**Macaca mulatta ALPL – Alkaline phosphatase [A0A1D5R5B1]**

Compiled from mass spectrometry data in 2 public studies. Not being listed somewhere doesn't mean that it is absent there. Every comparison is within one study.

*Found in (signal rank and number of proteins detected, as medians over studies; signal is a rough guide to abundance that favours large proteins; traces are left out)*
* seminal plasma  rank 150 of 1600 (1 study)
* adrenal gland  rank 420 of 7100 (1 study)
* spleen  rank 1900 of 6400 (1 study)
* stomach  rank 2300 of 6600 (1 study)
* liver  rank 2100 of 4900 (1 study)
* cecum  rank 2600 of 6500 (1 study)
* frontal pole  rank 2900 of 6000 (1 study)
* supramarginal gyrus  rank 3800 of 6200 (1 study)
* superior temporal gyrus  rank 3900 of 6000 (1 study)
* thymus  rank 4200 of 6800 (1 study)
* duodenum  rank 4000 of 5900 (1 study)
* fallopian tube  rank 4300 of 6400 (1 study)